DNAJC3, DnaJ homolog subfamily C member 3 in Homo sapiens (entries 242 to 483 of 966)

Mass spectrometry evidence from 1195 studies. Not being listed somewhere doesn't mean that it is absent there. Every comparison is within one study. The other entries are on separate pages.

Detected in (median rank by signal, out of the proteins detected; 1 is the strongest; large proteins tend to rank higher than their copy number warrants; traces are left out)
- Caco-2 cells (Homo sapiens with Severe acute respiratory syndrome coronavirus 2)	no. 1300 of 5100 (4 studies, 830 to 1800)
- HFE cells	no. 740 of 1700 (1 study)
- induced hepatocytes	no. 1400 of 5900 (1 study)
- pancreatic ductal adenocarcinoma xenograft (Homo sapiens with Mus musculus)	no. 970 of 2800 (1 study)
- lung adenocarcinoma cells	no. 1600 of 7100 (2 studies, 610 to 2500)
- Calu-3 cells	no. 1600 of 7400 (2 studies, 1300 to 1900)
- GAMG cells	no. 1500 of 7000 (2 studies, 980 to 2100)
- Tig120 fibroblasts	no. 1100 of 3500 (1 study)
- 1BR3-hTERT cells	no. 1600 of 7400 (1 study)
- 293T cells (Homo sapiens with Severe acute respiratory syndrome coronavirus 2)	no. 1600 of 7600 (1 study)
- saliva	no. 540 of 840 (2 studies, 490 to 600)
- sperm	no. 950 of 2600 (9 studies, middle half 740 to 1200)
- exocrine pancreas parenchyma	no. 930 of 2500 (1 study)
- trophectoderm-like cells	no. 1700 of 8600 (1 study)
- enteroids	no. 1500 of 6300 (1 study)
- SW480 cells	no. 1500 of 6700 (8 studies, middle half 1300 to 1900)
- BJ fibroblasts	no. 940 of 2500 (1 study)
- kidney organoids	no. 1200 of 4200 (1 study)
- iPSC-derived macrophages	no. 1300 of 4500 (4 studies, 950 to 2800)
- AMO-1 cells	no. 1200 of 3900 (2 studies, 820 to 1500)
- BE(2)-C cells	no. 1600 of 7400 (1 study)
- MV4-11 cells	no. 1500 of 6300 (6 studies, 1500 to 1900)
- myoblasts	no. 980 of 2700 (2 studies, 620 to 1300)
- A-498 cells	no. 1400 of 5300 (2 studies, 910 to 1900)
- cerebrospinal fluid	no. 640 of 1200 (6 studies, 420 to 1100)
- NCI-H660 cells	no. 1800 of 9500 (1 study)
- Ishikawa cells	no. 1400 of 5400 (2 studies, 820 to 2000)
- KURAMOCHI cells	no. 1400 of 5100 (1 study)
- QH cells	no. 1100 of 3500 (1 study)
- paraganglioma	no. 1100 of 3500 (1 study)
- SNU-423 cells	no. 1500 of 6600 (1 study)
- HSMM-C3 cells	no. 1200 of 4100 (1 study)
- CD8+ CAR-T cells	no. 1500 of 6400 (1 study)
- 1321N1 cells	no. 2000 of 11000 (1 study)
- bronchial epithelial cells	no. 1200 of 3700 (3 studies, 1100 to 1400)
- bronchoalveolar lavage fluid	no. 1300 of 4600 (1 study)
- lung tumor	no. 1300 of 4700 (5 studies, 770 to 1700)
- LPS141 cells	no. 1600 of 6600 (1 study)
- prostate	no. 1300 of 4700 (2 studies, 960 to 1700)
- BxPC-3 cells	no. 1100 of 3300 (3 studies, 1100 to 1200)
- dental pulp stem cells	no. 1300 of 4400 (1 study)
- HFF-1 cells (Homo sapiens with Monkeypox virus)	no. 1100 of 3000 (1 study)
- U-87 MG cells	no. 1400 of 5200 (4 studies, 870 to 2700)
- ocular surface	no. 780 of 1600 (1 study)
- patient-derived tumoroids	no. 1600 of 6600 (1 study)
- KM12SM cells	no. 1600 of 6700 (1 study)
- skin fibroblasts	no. 1300 of 4300 (8 studies, middle half 940 to 1500)
- HSC-6 cells	no. 1100 of 3200 (1 study)
- peripheral blood AML blasts	no. 1500 of 5500 (1 study)
- DKFZ-BT40 cells	no. 1500 of 5600 (1 study)
- HPNE cells	no. 1400 of 4900 (1 study)
- KGN cells	no. 1300 of 4100 (3 studies, 1000 to 2100)
- peripheral blood leukemia cells	no. 1500 of 5600 (3 studies, 1400 to 1700)
- colon	no. 1300 of 4400 (5 studies, 880 to 2100)
- pheochromocytoma cells	no. 1200 of 3600 (1 study)
- transplanted colon organoids	no. 1400 of 4700 (1 study)
- bone marrow mesenchymal progenitor cells	no. 1200 of 3500 (1 study)
- NUGC cells	no. 960 of 2200 (1 study)
- SKM-1 cells	no. 1600 of 6000 (1 study)
- RKO cells	no. 1500 of 5600 (8 studies, middle half 1400 to 1700)
- Kasumi-1 cells	no. 1400 of 4500 (3 studies, 940 to 1700)
- keratinocytes	no. 1300 of 4100 (6 studies, 600 to 1800)
- SK-OV-3 cells	no. 1400 of 4400 (4 studies, 940 to 2000)
- iPSC-derived neuronal cells	no. 1800 of 7600 (1 study)
- monocyte-derived mature dendritic cells (Homo sapiens with Human alphaherpesvirus 2)	no. 1300 of 3900 (1 study)
- monocytes (Homo sapiens with Zika virus)	no. 1100 of 2800 (1 study)
- HFF-1 cells	no. 1400 of 4700 (4 studies, 1100 to 2400)
- JJN-3 cells	no. 1900 of 8400 (1 study)
- embryonic stem cells	no. 1800 of 7200 (5 studies, 1000 to 3000)
- blood neutrophils	no. 1300 of 3900 (8 studies, middle half 1100 to 1500)
- CuFi-5 cells	no. 1300 of 3700 (1 study)
- cultured cancer cells	no. 1900 of 8300 (1 study)
- placental villi (Homo sapiens with Zika virus)	no. 1200 of 3200 (1 study)
- Calu-3 cells (Homo sapiens with Severe acute respiratory syndrome coronavirus 2)	no. 1800 of 7400 (4 studies, 1100 to 2300)
- colorectal tumor	no. 1500 of 5100 (4 studies, 1100 to 2200)
- mature monocyte-derived dendritic cells (Homo sapiens with human herpesvirus 2)	no. 1300 of 3800 (1 study)
- MRC-5 cells	no. 1400 of 4700 (2 studies, 710 to 2200)
- KCNR cells	no. 2000 of 8700 (1 study)
- 143B cells	no. 1400 of 4500 (1 study)
- esophagus	no. 1600 of 5800 (3 studies, 1100 to 2000)
- A431 cells	no. 1900 of 7900 (3 studies, 660 to 1900)
- melanoma	no. 1800 of 7400 (2 studies, 1700 to 1900)
- CaOV3 cells	no. 1500 of 5000 (1 study)
- MDA-MB-468 cells	no. 1600 of 5600 (5 studies, 1200 to 2200)
- 22Rv1 cells	no. 1500 of 5200 (7 studies, 420 to 2800)
- cortical organoids	no. 1500 of 4900 (3 studies, 1000 to 2400)
- MD55A3 cells	no. 1900 of 7700 (1 study)
- PSN1 cells	no. 2000 of 8900 (1 study)
- ileum	no. 1300 of 3500 (1 study)
- HBEC3-KT cells	no. 1500 of 4600 (1 study)
- lymphoblastoid cells	no. 1300 of 3600 (2 studies, 1200 to 1400)
- EGI-1 cells	no. 1600 of 5800 (1 study)
- CD4+ CAR-T cells	no. 1500 of 5100 (1 study)
- SK-MEL-147 cells	no. 1900 of 8000 (1 study)
- OMM2.5 cells	no. 1200 of 3400 (1 study)
- occipital artery	no. 1400 of 4200 (1 study)
- NALM-6 cells	no. 1900 of 8100 (1 study)
- 92-1 cells	no. 1200 of 2900 (1 study)
- bone marrow mesenchymal stromal cells	no. 1500 of 4800 (2 studies, 1300 to 1700)
- embryoid bodies	no. 1800 of 7200 (1 study)
- A2780 cells	no. 1700 of 6100 (4 studies, 620 to 2400)
- THP-1 cells (Homo sapiens with Mycobacterium marinum)	no. 1200 of 3100 (1 study)
- SIG-M5 cells	no. 1700 of 5800 (1 study)
- OCI-Ly1 cells	no. 1900 of 7900 (1 study)
- intermediate monocytes	no. 1400 of 4100 (1 study)
- HEL92.1.7 cells	no. 1700 of 5800 (1 study)
- KG-1a cells	no. 1700 of 6000 (1 study)
- placental villi	no. 1200 of 3200 (1 study)
- synovial fibroblasts	no. 1700 of 6000 (1 study)
- DLD-1 cells	no. 1500 of 4600 (7 studies, 410 to 1700)
- platelets	no. 1300 of 3500 (5 studies, 940 to 1700)
- saliva (microbial community with Homo sapiens)	no. 740 of 1100 (1 study)
- sputum	no. 1000 of 2200 (2 studies, 640 to 1400)
- SUM159PT cells	no. 1700 of 5600 (5 studies, 1100 to 3200)
- monocytes	no. 1200 of 3000 (3 studies, 960 to 1700)
- U937 cells	no. 1600 of 5400 (6 studies, 1000 to 3000)
- ovarian carcinoma	no. 1500 of 4400 (1 study)
- lung	no. 1400 of 4000 (6 studies, 870 to 2000)
- skin	no. 1600 of 5000 (4 studies, 820 to 2200)
- oral squamous cell carcinoma	no. 1500 of 4600 (1 study)
- right atrium	no. 1600 of 5200 (2 studies, 1300 to 1900)
- LX-2 cells	no. 1900 of 7300 (2 studies, 950 to 2900)
- myotubes	no. 1100 of 2500 (3 studies, 420 to 1300)
- HCT116 cells	no. 1600 of 5300 (33 studies, middle half 1300 to 1800)
- T-ALL cells	no. 1600 of 4800 (2 studies, 1200 to 1900)
- lymphoma cell lines	no. 2100 of 9100 (1 study)
- LP-1 cells	no. 2000 of 8100 (1 study)
- HFE145 cells	no. 1100 of 2400 (1 study)
- EOL-1 cells	no. 1700 of 5900 (1 study)
- iPSC-derived cardiac cells	no. 1900 of 6800 (1 study)
- limbal epithelial stem cells	no. 1400 of 4100 (1 study)
- LS174T cells	no. 1700 of 6000 (1 study)
- skin-derived mast cells	no. 1400 of 4100 (1 study)
- NIH:OVCAR-3 cells	no. 1600 of 4900 (1 study)
- organotypic epidermis	no. 1900 of 6700 (1 study)
- iPSC-derived midbrain progenitor cells	no. 1900 of 6700 (1 study)
- gingival fibroblasts (Homo sapiens with Human alphaherpesvirus 1)	no. 1600 of 5200 (1 study)
- SGBS preadipocytes	no. 1200 of 2600 (1 study)
- MCF-7 cells	no. 1700 of 5900 (23 studies, middle half 1300 to 2400)
- colon organoids	no. 1700 of 5400 (2 studies, 1300 to 2100)
- MUTZ-3 cells	no. 1500 of 4200 (1 study)
- U2OS cells	no. 1900 of 6600 (13 studies, middle half 1200 to 2000)
- lung microvascular endothelial cells	no. 1600 of 4600 (1 study)
- MDA-MB-231 cells	no. 1600 of 4900 (31 studies, middle half 1200 to 1900)
- MelJuSo cells	no. 1900 of 6700 (1 study)
- PC-3 cells	no. 1900 of 6600 (8 studies, middle half 1600 to 2300)
- A375 cells	no. 1800 of 5900 (14 studies, middle half 1200 to 2000)
- glioblastoma cells	no. 1900 of 6800 (4 studies, 950 to 3100)
- iPS cells	no. 2000 of 7100 (2 studies, 1800 to 2200)
- RPTEC/TERT1 cells	no. 1300 of 3300 (2 studies, 1300 to 1400)
- prefrontal cortex	no. 2200 of 8500 (1 study)
- HUVEC-CS cells	no. 1800 of 5900 (1 study)
- MEL202 R625G-DEG cells	no. 2100 of 7900 (1 study)
- monocyte-derived mature dendritic cells	no. 1500 of 3900 (1 study)
- liver	no. 1600 of 4700 (20 studies, middle half 1200 to 1900)
- NB4 cells	no. 1600 of 4900 (2 studies, 1300 to 2000)
- pancreatic stroma	no. 1700 of 5300 (1 study)
- AML cells	no. 1800 of 5800 (4 studies, 1200 to 2700)
- IGROV1 cells	no. 1700 of 5200 (1 study)
- BPH1 cells	no. 930 of 1600 (1 study)
- RPE1 cells	no. 1500 of 3800 (4 studies, 1100 to 2100)
- MEG-01 cells	no. 2000 of 7300 (2 studies, 1900 to 2100)
- SF188 cells	no. 1200 of 2800 (1 study)
- OCI-AML2 cells	no. 1700 of 5200 (2 studies)
- dentate gyrus	no. 1700 of 4900 (1 study)
- induced pluripotent stem cells	no. 2100 of 7700 (15 studies, middle half 1800 to 2600)
- 451Lu cells	no. 1500 of 4000 (1 study)
- breast tumor	no. 1600 of 4700 (4 studies, 1500 to 2600)
- meibomian gland carcinoma cells	no. 1500 of 3800 (1 study)
- vertebra	no. 1800 of 5700 (1 study)
- AML blasts	no. 1800 of 5800 (2 studies, 1600 to 2100)
- SET-2 cells	no. 1800 of 5900 (1 study)
- PEO1 cells	no. 1900 of 6300 (1 study)
- colon mucosa	no. 1500 of 3700 (4 studies, 1300 to 1900)
- OCI cells	no. 1300 of 2900 (1 study)
- dermal microvascular endothelial cells	no. 2000 of 6700 (2 studies, 1300 to 2600)
- colorectal adenoma	no. 1800 of 5200 (2 studies, 1600 to 1900)
- thyroid gland	no. 1600 of 4100 (2 studies, 1500 to 1600)
- HaCaT cells	no. 1900 of 5800 (5 studies, 600 to 2600)
- SD-1 cells	no. 1900 of 5700 (1 study)
- sonicate fluid	no. 1300 of 2700 (1 study)
- HPAC cells	no. 1200 of 2400 (1 study)
- breast	no. 2000 of 6600 (2 studies, 1800 to 2200)
- RD cells	no. 2200 of 7700 (2 studies, 2100 to 2200)
- A549 cells (Homo sapiens with Severe acute respiratory syndrome coronavirus 2)	no. 1700 of 4500 (3 studies, 1400 to 2500)
- T47D cells	no. 1700 of 4800 (7 studies, 620 to 2200)
- hepatic progenitor cells	no. 1400 of 3400 (1 study)
- HT-1080 cells	no. 1800 of 5000 (5 studies, 1500 to 1900)
- HFF cells infected with parasites (Toxoplasma gondii with Homo sapiens)	no. 1600 of 4000 (1 study)
- cytotrophoblast progenitor cells	no. 1300 of 2900 (1 study)
- bone marrow stromal cells	no. 1300 of 2800 (2 studies, 1100 to 1600)
- HCA2 fibroblasts	no. 1100 of 2000 (1 study)
- CFPAC-1 cells	no. 1200 of 2200 (2 studies, 1000 to 1300)
- heart left ventricle	no. 1900 of 5600 (2 studies, 1800 to 1900)
- iPSC-derived myoblasts	no. 1900 of 5700 (1 study)
- THP-1 cells (Homo sapiens with Semliki Forest virus)	no. 1800 of 4900 (1 study)
- HK-2 cells (Homo sapiens with Severe acute respiratory syndrome coronavirus 2)	no. 1600 of 4300 (1 study)
- craniopharyngioma	no. 1500 of 3600 (1 study)
- Caco-2 cells	no. 1800 of 5200 (5 studies, 1400 to 2300)
- Panc-1 cells	no. 2100 of 7200 (4 studies, 1600 to 2800)
- urothelial tumoroids	no. 1600 of 3800 (1 study)
- pelvis	no. 1900 of 5400 (1 study)
- monocyte-derived mature dendritic cells (Homo sapiens with Human alphaherpesvirus 1)	no. 1600 of 3900 (1 study)
- NCI-H929 cells	no. 2300 of 8500 (1 study)
- HMC3 cells	no. 2300 of 8100 (2 studies, 2200 to 2300)
- differentiated neurons	no. 1400 of 3200 (1 study)
- UM-UC-3 cells	no. 1800 of 5200 (1 study)
- RH36 cells	no. 1700 of 4300 (1 study)
- A549 cells (Homo sapiens with Human adenovirus C serotype 5)	no. 1900 of 5600 (1 study)
- alveolar type 2 epithelial cells	no. 1300 of 2600 (1 study)
- pancreatic cancer cell lines	no. 1500 of 3500 (1 study)
- SK-MEL-239 cells	no. 1800 of 4700 (1 study)
- cartilage chondrocytes	no. 1400 of 3100 (1 study)
- KG-1 cells	no. 2000 of 6000 (1 study)
- HCT-15 cells	no. 2000 of 5900 (2 studies, 940 to 3000)
- Huh-7 Lunet cells	no. 1300 of 2700 (1 study)
- SUIT-2 cells	no. 1200 of 2300 (2 studies)
- OPM-2 cells	no. 2300 of 8100 (1 study)
- skull	no. 1900 of 5100 (1 study)
- CD34+ hematopoietic stem/progenitor cells	no. 2200 of 7000 (1 study)
- femoral artery	no. 1600 of 3600 (1 study)
- WPMY-1 cells	no. 1400 of 3100 (1 study)
- tumor pericytes	no. 2000 of 5600 (1 study)
- kidney tubulointerstitium	no. 2200 of 6800 (1 study)
- Huh7 cells (Homo sapiens with Poliovirus)	no. 1100 of 1800 (1 study)
- LGG275 astrocytoma cells	no. 1900 of 5300 (1 study)
- ERα-CALUX cells	no. 1800 of 4700 (1 study)
- monocyte-derived dendritic cells	no. 1200 of 2100 (1 study)
- BT40 cells	no. 1800 of 4600 (1 study)
- CD8+ T cell clones	no. 1400 of 2800 (1 study)
- Huh7 xenograft tumor (Homo sapiens with Mus musculus)	no. 1800 of 4400 (1 study)
- ovarian tumor	no. 2300 of 7300 (3 studies, 1100 to 2700)
- neural progenitor cells	no. 2300 of 7300 (3 studies, 1300 to 3100)
- OV231 cells	no. 2300 of 7200 (1 study)
- H1944 cells	no. 1400 of 2700 (1 study)
- neutrophils	no. 1400 of 2900 (5 studies, 360 to 1800)
- neuroblastoma cells	no. 1700 of 3800 (1 study)
- AC16 cells	no. 2200 of 6500 (2 studies, 2000 to 2300)
- brown adipocytes	no. 1500 of 3100 (1 study)
- ME-1 cells	no. 2000 of 5800 (1 study)
- OVCAR-8 cells	no. 2100 of 6300 (2 studies, 1300 to 2900)
- cerebral organoids	no. 2100 of 6100 (7 studies, 1600 to 4400)